**Saccharomyces cerevisiae SEC10 (Exocyst complex component SEC10)**

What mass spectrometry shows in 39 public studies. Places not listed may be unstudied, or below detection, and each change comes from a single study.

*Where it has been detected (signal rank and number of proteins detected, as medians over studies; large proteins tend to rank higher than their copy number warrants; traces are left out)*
- cultured cells | no. 1900 of 3800 (34 studies, middle half 1600 to 2200)

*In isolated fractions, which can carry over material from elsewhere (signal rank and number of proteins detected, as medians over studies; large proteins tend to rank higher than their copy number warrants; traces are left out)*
- cultured cells, chromatin | no. 1100 of 4600 (1 study)

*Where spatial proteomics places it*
- plasma membrane | yeast cells

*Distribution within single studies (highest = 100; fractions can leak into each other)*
- fractions of cultured cells: ER membranes, Rtn1 immunoisolation 100, crude membranes 86, carbonate-washed membranes 84, whole 45

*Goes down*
- two-compartment scale-down system with glucose gradients vs single well-mixed chemostat — glucose-limited chemostat cultures of Saccharomyces cerevisiae CEN.PK113-7D — 1.6x (n=18)

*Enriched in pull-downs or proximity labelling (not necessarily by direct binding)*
- Mcm4-GFP pull-down vs untagged control, both with MMS — GFP-trap pull-downs from Saccharomyces cerevisiae W303 cells — 3x (n=3)

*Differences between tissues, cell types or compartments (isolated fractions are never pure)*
- Elo3-isolated ER membranes vs whole cell lysate — Saccharomyces cerevisiae cells expressing Elo3 bait grown in SCD complete medium — 3x higher (n=3)
- Rtn1-isolated ER membranes vs whole cell lysate — Saccharomyces cerevisiae cells expressing Rtn1 bait grown in SCD complete medium — 3.6x higher (n=3)

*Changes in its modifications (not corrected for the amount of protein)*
- S485 phosphorylation (Q06245): rim15 deletion vs wild type, both treated with rapamycin for 1 h — Saccharomyces cerevisiae cells grown in synthetic dextrose complete medium — 2.3x lower (n=3)
- S485 phosphorylation (Q06245): starvation vs exponential growth — Saccharomyces cerevisiae BY4741 cells — quantified only in Exponential (n=2)
- S519 phosphorylation (Q06245): nitrogen starvation vs exponential growth, wild type — Saccharomyces cerevisiae wild-type cells grown in synthetic dextrose complete medium — 1.5x higher (n=6)